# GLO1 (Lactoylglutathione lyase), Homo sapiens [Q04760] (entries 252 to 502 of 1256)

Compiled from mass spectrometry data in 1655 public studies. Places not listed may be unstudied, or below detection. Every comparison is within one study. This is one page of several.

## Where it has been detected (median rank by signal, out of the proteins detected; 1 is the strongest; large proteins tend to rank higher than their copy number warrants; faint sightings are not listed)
- skull  rank 390 of 4200 (2 studies, 350 to 430)
- MOLM-13 cells  rank 460 of 5800 (3 studies, 440 to 620)
- induced pluripotent stem cells  rank 500 of 7000 (20 studies, middle half 350 to 860)
- 3D intestinal model  rank 200 of 1100 (1 study)
- HGEK-16 gingival keratinocytes  rank 330 of 3100 (1 study)
- primary hepatocytes  rank 420 of 4900 (3 studies, 400 to 750)
- cardiac organoids  rank 440 of 5200 (2 studies, 380 to 490)
- astrocytes  rank 380 of 4000 (3 studies, 210 to 1400)
- HPNE cells  rank 430 of 4900 (1 study)
- air-liquid interface bronchial epithelial cultures (Homo sapiens with Rhinovirus C)  rank 270 of 1900 (1 study)
- RERF-LC-KJ cells  rank 350 of 3300 (1 study)
- HEK293T cells (Homo sapiens with Human immunodeficiency virus 1)  rank 180 of 890 (1 study)
- 1321N1 cells  rank 640 of 11000 (1 study)
- thyroid gland  rank 380 of 4000 (3 studies, 370 to 700)
- enteroids  rank 490 of 6300 (1 study)
- keratinocytes  rank 390 of 4100 (6 studies, 140 to 1700)
- Jurkat cells  rank 470 of 5900 (18 studies, middle half 340 to 600)
- ML-2 cells  rank 470 of 5800 (1 study)
- meninges  rank 330 of 2800 (2 studies, 230 to 420)
- cerebellar cortex  rank 240 of 1500 (1 study)
- tear fluid  rank 300 of 2400 (7 studies, 220 to 710)
- microglia  rank 530 of 7200 (1 study)
- iPSC-derived microglia  rank 430 of 4800 (4 studies, 220 to 890)
- HEL92.1.7 cells  rank 480 of 5800 (1 study)
- pelvis bone marrow  rank 460 of 5500 (1 study)
- SK-N-BE(2) cells (Homo sapiens with Human alphaherpesvirus 3)  rank 470 of 5600 (1 study)
- glioma stem cells  rank 530 of 7000 (3 studies, 170 to 900)
- H4 neuroglioma cells  rank 370 of 3500 (1 study)
- Ewing sarcoma xenograft tumors (Homo sapiens with Mus musculus)  rank 470 of 5600 (1 study)
- Ramos cells  rank 420 of 4500 (5 studies, 330 to 610)
- T47D cells  rank 410 of 4300 (8 studies, middle half 300 to 870)
- hCMEC/D3 cells  rank 470 of 5500 (2 studies, 450 to 490)
- SKM-1 cells  rank 490 of 6000 (1 study)
- brain microvascular endothelial cells  rank 440 of 4900 (5 studies, 330 to 640)
- HUVEC-CS cells  rank 490 of 5900 (1 study)
- SUIT-2 cells  rank 310 of 2300 (2 studies, 300 to 310)
- Calu-3 cells (Homo sapiens with Severe acute respiratory syndrome coronavirus 2)  rank 550 of 7400 (4 studies, 160 to 1200)
- U2OS cells  rank 450 of 5000 (19 studies, middle half 320 to 730)
- A431 cells  rank 500 of 6200 (4 studies, 420 to 780)
- frontal cortex  rank 380 of 3500 (6 studies, 50 to 1400)
- hippocampus  rank 410 of 4100 (4 studies, 220 to 740)
- LUHMES cells  rank 440 of 4700 (2 studies, 440 to 450)
- cerebral cortex  rank 480 of 5500 (5 studies, 210 to 520)
- memory T cells  rank 490 of 5500 (1 study)
- MDA-MB-231 cells  rank 420 of 4200 (39 studies, middle half 340 to 710)
- granulosa cells  rank 420 of 4000 (4 studies, 130 to 490)
- skeletal muscle fibers  rank 310 of 2200 (7 studies, 110 to 1100)
- BE(2)-C cells  rank 490 of 5400 (2 studies, 350 to 630)
- frontal lobe  rank 360 of 3000 (1 study)
- Hs68 cells  rank 230 of 1200 (1 study)
- P12-ICHIKAWA cells  rank 390 of 3300 (1 study)
- aortic endothelial cells  rank 530 of 6100 (2 studies, 370 to 680)
- LN-18 cells  rank 320 of 2300 (1 study)
- intestine  rank 310 of 2200 (1 study)
- HMEC-1 cells  rank 390 of 3300 (1 study)
- leukemic stem/progenitor cells  rank 600 of 7800 (1 study)
- bone marrow mesenchymal progenitor cells  rank 400 of 3500 (1 study)
- bone marrow plasma cells  rank 480 of 4900 (2 studies, 220 to 740)
- LGG275 astrocytoma cells  rank 500 of 5300 (1 study)
- sweat  rank 210 of 920 (2 studies, 200 to 210)
- Purkinje cells  rank 400 of 3400 (1 study)
- gastric cancer cell lines  rank 600 of 7500 (1 study)
- colon goblet cells  rank 560 of 6800 (1 study)
- NT2 cells  rank 540 of 6100 (2 studies, 330 to 740)
- MKN cells  rank 320 of 2200 (1 study)
- cortical organoids  rank 480 of 4800 (5 studies, 180 to 1500)
- SET-2 cells  rank 530 of 5900 (1 study)
- neural stem cell spheroids  rank 360 of 2600 (1 study)
- umbilical vein endothelial cells  rank 450 of 4100 (6 studies, 180 to 950)
- naive T cells  rank 520 of 5400 (1 study)
- iPSC-derived neurons  rank 580 of 6800 (6 studies, 380 to 2200)
- interventricular septum  rank 520 of 5400 (1 study)
- peripheral blood leukocytes  rank 450 of 4100 (1 study)
- LM3 cells  rank 510 of 5300 (1 study)
- femoral artery  rank 430 of 3600 (1 study)
- EBC-1 cells  rank 500 of 5000 (2 studies, 340 to 660)
- pericytes (Homo sapiens with Severe acute respiratory syndrome coronavirus 2)  rank 570 of 6500 (1 study)
- induced neurons  rank 540 of 5900 (5 studies, 320 to 1200)
- coronary artery endothelial cells  rank 440 of 3900 (4 studies, 170 to 670)
- OE33 cells  rank 480 of 4600 (2 studies, 180 to 780)
- SNU-475 cells  rank 230 of 1000 (1 study)
- H1688 cells  rank 330 of 2200 (1 study)
- right ventricle myocardium  rank 370 of 2600 (1 study)
- MelJuSo cells  rank 510 of 5000 (2 studies, 290 to 730)
- WM239A cells  rank 600 of 7200 (1 study)
- bone marrow leukemic blasts  rank 330 of 2200 (1 study)
- synovial fibroblasts  rank 460 of 4100 (2 studies, 380 to 530)
- activated CD4+ T cells  rank 420 of 3400 (1 study)
- iPSC-derived retinal pigment epithelium  rank 620 of 7600 (1 study)
- bone marrow reticulocytes  rank 300 of 1700 (1 study)
- cancer cell lines  rank 600 of 6900 (2 studies, 440 to 760)
- JSQ-3 cells  rank 410 of 3300 (1 study)
- brain  rank 490 of 4700 (5 studies, 310 to 920)
- EOL-1 cells  rank 550 of 5900 (1 study)
- liver metastasis  rank 610 of 7000 (1 study)
- right atrium  rank 520 of 5200 (2 studies, 340 to 710)
- 3D intestinal model (Homo sapiens with Entamoeba histolytica)  rank 260 of 1200 (1 study)
- tumor interstitial fluid  rank 270 of 1400 (2 studies, 150 to 390)
- NT2-D1 cells  rank 510 of 4800 (1 study)
- ERα-CALUX cells  rank 500 of 4700 (1 study)
- AML cells  rank 560 of 5800 (4 studies, 340 to 1200)
- KG-1 cells  rank 570 of 6000 (1 study)
- gingival fibroblasts (Homo sapiens with Human alphaherpesvirus 1)  rank 530 of 5200 (1 study)
- UPMM3 cells  rank 420 of 3200 (1 study)
- exocrine pancreas  rank 560 of 5800 (2 studies, 270 to 850)
- H441 cells  rank 640 of 7600 (3 studies, 230 to 840)
- endometrium  rank 470 of 4000 (1 study)
- UMRC-2 cells  rank 360 of 2400 (1 study)
- lung  rank 430 of 3400 (9 studies, middle half 400 to 610)
- H1792 cells  rank 400 of 2900 (1 study)
- SK-BR-3 cells  rank 560 of 5600 (3 studies, 260 to 1100)
- intrahepatic cholangiocarcinoma cell lines  rank 380 of 2700 (1 study)
- HK-2 cells (Homo sapiens with Severe acute respiratory syndrome coronavirus 2)  rank 490 of 4300 (1 study)
- KGN cells  rank 480 of 4100 (3 studies, 440 to 580)
- HepG2 cells  rank 580 of 6000 (20 studies, middle half 390 to 940)
- substantia nigra  rank 430 of 3200 (4 studies, 220 to 860)
- subcutaneous adipose tissue  rank 420 of 3100 (4 studies, 280 to 590)
- pancreatic tumor  rank 540 of 5100 (4 studies, 460 to 960)
- GP2d cells  rank 600 of 6200 (1 study)
- CaOV3 cells  rank 540 of 5000 (1 study)
- T24 cells  rank 500 of 4400 (4 studies, 430 to 640)
- CD4+CCR6+ T cells  rank 540 of 5000 (1 study)
- iPSC-derived neural stem cells (Homo sapiens with Dengue virus)  rank 300 of 1500 (1 study)
- bronchial epithelial cells (Homo sapiens with Severe acute respiratory syndrome-related coronavirus)  rank 560 of 5400 (1 study)
- 2102Ep cells  rank 430 of 3200 (1 study)
- HPDE cells  rank 380 of 2500 (1 study)
- ventricular zone  rank 390 of 2600 (1 study)
- dermal interstitial fluid  rank 280 of 1300 (1 study)
- 92-1 cells  rank 420 of 2900 (1 study)
- low-grade serous ovarian carcinoma cell lines  rank 570 of 5500 (1 study)
- LNCaP-abl cells  rank 330 of 1900 (1 study)
- Huh1 cells  rank 590 of 5900 (2 studies, 380 to 800)
- CFPAC-1 cells  rank 360 of 2200 (2 studies, 350 to 380)
- HFFF-TERT fibroblasts (Homo sapiens with human cytomegalovirus)  rank 590 of 5800 (1 study)
- MV4-11 cells  rank 620 of 6300 (6 studies, 420 to 1200)
- COR-L24 cells  rank 720 of 8500 (1 study)
- pancreatic ductal adenocarcinoma xenograft (Homo sapiens with Mus musculus)  rank 410 of 2800 (1 study)
- SW1990 cells  rank 650 of 7000 (1 study)
- ABC-1 cells  rank 450 of 3300 (1 study)
- colorectal cancer organoids  rank 530 of 4600 (4 studies, 190 to 1200)
- A375 cells  rank 590 of 5600 (16 studies, middle half 480 to 840)
- pancreatic islets  rank 540 of 4700 (3 studies, 270 to 540)
- PL-21 cells  rank 600 of 5700 (1 study)
- hepatocyte-like cells  rank 450 of 3300 (1 study)
- adipose tissue mast cells  rank 430 of 3000 (1 study)
- left ventricle myocardium  rank 410 of 2700 (3 studies, 230 to 690)
- OV231 cells  rank 670 of 7200 (1 study)
- Kasumi-1 cells  rank 530 of 4500 (3 studies, 130 to 690)
- cartilage  rank 200 of 620 (1 study)
- podocytes  rank 390 of 2400 (1 study)
- GAMG cells  rank 670 of 7000 (2 studies, 540 to 800)
- LPS141 cells  rank 650 of 6600 (1 study)
- ocular surface  rank 320 of 1600 (1 study)
- hepatocytes  rank 480 of 3500 (7 studies, 280 to 1500)
- JHOC-5 cells  rank 660 of 6900 (2 studies, 600 to 720)
- liver  rank 550 of 4700 (21 studies, middle half 500 to 620)
- teratoma  rank 470 of 3400 (1 study)
- A375R cells  rank 600 of 5600 (1 study)
- C-33 A cells  rank 300 of 1400 (1 study)
- mature monocyte-derived dendritic cells  rank 500 of 3800 (1 study)
- cultured cancer cells  rank 740 of 8300 (1 study)
- nasal epithelium ALI culture  rank 540 of 4300 (1 study)
- rectal cancer  rank 520 of 4000 (1 study)
- reticulocytes  rank 280 of 1200 (1 study)
- MRC-5 cells (Homo sapiens with Simian adenovirus Y25 with Severe acute respiratory syndrome coronavirus 2)  rank 630 of 5900 (1 study)
- bronchial epithelial cells (Homo sapiens with Severe acute respiratory syndrome coronavirus 2)  rank 610 of 5400 (1 study)
- HL-60 cells  rank 610 of 5400 (5 studies, 300 to 800)
- A549 cells (Homo sapiens with Influenza A virus)  rank 700 of 7100 (4 studies, 560 to 2000)
- cartilage chondrocytes  rank 460 of 3100 (1 study)
- CCRF-CEM cells  rank 500 of 3600 (1 study)
- mammary xenograft tumor (Homo sapiens with Mus musculus)  rank 750 of 8100 (1 study)
- RPMI-8226 cells  rank 580 of 4900 (3 studies, 330 to 770)
- SUM159PT cells  rank 630 of 5600 (5 studies, 290 to 740)
- umbilical cord blood  rank 390 of 2200 (1 study)
- CD34+ hematopoietic stem/progenitor cells  rank 700 of 7000 (1 study)
- skin mast cells  rank 460 of 2900 (1 study)
- NCI-H1975 cells  rank 630 of 5500 (2 studies, 250 to 1000)
- iPS cells  rank 490 of 3400 (5 studies, 260 to 940)
- sperm  rank 430 of 2600 (9 studies, middle half 320 to 780)
- MCF7 cells  rank 550 of 4200 (37 studies, middle half 310 to 880)
- iPSC-derived podocytes  rank 500 of 3400 (1 study)
- UT-7 cells  rank 660 of 5900 (1 study)
- QH cells  rank 510 of 3500 (1 study)
- NB1 cells  rank 790 of 8300 (2 studies, 550 to 1000)
- Caki-2 cells  rank 390 of 2100 (2 studies, 370 to 420)
- Caco-2 cells (Homo sapiens with Severe acute respiratory syndrome coronavirus 2)  rank 610 of 5100 (4 studies, 350 to 1200)
- MOLT-4 cells  rank 650 of 5600 (2 studies, 460 to 840)
- SNU-423 cells  rank 700 of 6600 (1 study)
- dermal fibroblasts  rank 640 of 5300 (10 studies, middle half 490 to 920)
- NB4 cells  rank 610 of 4900 (2 studies, 330 to 890)
- Calu-3 cells  rank 750 of 7400 (2 studies, 170 to 1300)
- PEER cells  rank 510 of 3400 (1 study)
- MNT-1 cells  rank 660 of 5800 (2 studies, 270 to 1100)
- BJ-5ta cells  rank 700 of 6400 (1 study)
- skin  rank 490 of 3200 (12 studies, middle half 400 to 540)
- transplanted colon organoids  rank 600 of 4700 (1 study)
- kidney organoids  rank 550 of 3800 (2 studies, 260 to 830)
- prostate cancer cells  rank 740 of 7100 (3 studies, 240 to 1900)
- colon organoids  rank 510 of 3300 (3 studies, 58 to 680)
- SIG-M5 cells  rank 680 of 5800 (1 study)
- Huh7 cells  rank 720 of 6500 (14 studies, middle half 380 to 1100)
- A431/CCKBR cells  rank 530 of 3500 (1 study)
- neuroblastoma cells  rank 430 of 2300 (2 studies, 390 to 460)
- BJ fibroblasts  rank 440 of 2500 (1 study)
- iPSC-derived neural stem cells  rank 340 of 1500 (1 study)
- HFFF2 cells (Homo sapiens with Human betaherpesvirus 5)  rank 730 of 6800 (1 study)
- embryonic stem cells  rank 750 of 7100 (6 studies, 87 to 1400)
- RS4;11 cells  rank 680 of 5800 (1 study)
- fibroblasts (Homo sapiens with human cytomegalovirus)  rank 720 of 6600 (1 study)
- placenta barrier model  rank 750 of 7000 (1 study)
- coronary artery smooth muscle cells  rank 540 of 3600 (2 studies, 530 to 550)
- organotypic epidermis  rank 730 of 6700 (1 study)
- monocyte-derived mature dendritic cells  rank 560 of 3900 (1 study)
- entorhinal cortex  rank 620 of 4800 (1 study)
- melanoma  rank 770 of 7300 (3 studies, 200 to 820)
- nasal epithelium ALI culture (Homo sapiens with Severe acute respiratory syndrome coronavirus 2)  rank 590 of 4300 (1 study)
- gastric tumor tissue immune cells  rank 360 of 1600 (1 study)
- MDA-MB-231-LM2 cells  rank 670 of 5600 (1 study)
- thrombus  rank 380 of 1800 (2 studies, 360 to 400)
- ME-1 cells  rank 690 of 5800 (1 study)
- heart  rank 480 of 2800 (5 studies, 260 to 1100)
- ACHN cells  rank 530 of 3400 (1 study)
- RPE1 cells  rank 560 of 3800 (4 studies, 370 to 850)
- HSB-2 cells  rank 530 of 3300 (1 study)
- medulla oblongata  rank 490 of 2900 (1 study)
- LN-229 cells  rank 490 of 2900 (1 study)
- WPMY-1 cells  rank 510 of 3100 (1 study)
- iPSC-derived neuronal cells  rank 800 of 7600 (1 study)
- MO3.13 cells  rank 390 of 1800 (4 studies, 89 to 810)
- B-ALL cells  rank 390 of 1800 (1 study)
- placental villi  rank 520 of 3200 (1 study)
- dental pulp stem cells  rank 610 of 4400 (1 study)
- MCF10A cells  rank 620 of 4500 (10 studies, middle half 440 to 820)
- colorectal adenoma  rank 670 of 5200 (2 studies, 520 to 820)
- placental villi (Homo sapiens with Zika virus)  rank 530 of 3200 (1 study)
- induced regulatory T cells  rank 550 of 3500 (1 study)
- MM6 cells  rank 720 of 5900 (1 study)
- LNCaP AI cells  rank 770 of 6700 (1 study)
- colorectal tumor  rank 590 of 4000 (5 studies, 350 to 680)
- A549 cells (Homo sapiens with Influenza B virus)  rank 680 of 5300 (1 study)
- pericytes (Homo sapiens with Human immunodeficiency virus 1 with Severe acute respiratory syndrome coronavirus 2)  rank 760 of 6500 (1 study)
- olfactory mucosa  rank 540 of 3300 (1 study)
- naive pluripotent stem cells  rank 620 of 4300 (1 study)
- premotor cortex  rank 570 of 3700 (1 study)
- HFF-1 cells  rank 650 of 4700 (4 studies, 370 to 1100)
- mitral valve  rank 510 of 3000 (1 study)
- myocardium  rank 500 of 2800 (1 study)
- bile  rank 430 of 2000 (2 studies, 390 to 460)
- AC16 cells (Homo sapiens with Severe acute respiratory syndrome coronavirus 2)  rank 630 of 4400 (1 study)
- mature monocyte-derived dendritic cells (Homo sapiens with human herpesvirus 1)  rank 580 of 3800 (1 study)
- peripheral blood AML blasts  rank 710 of 5500 (1 study)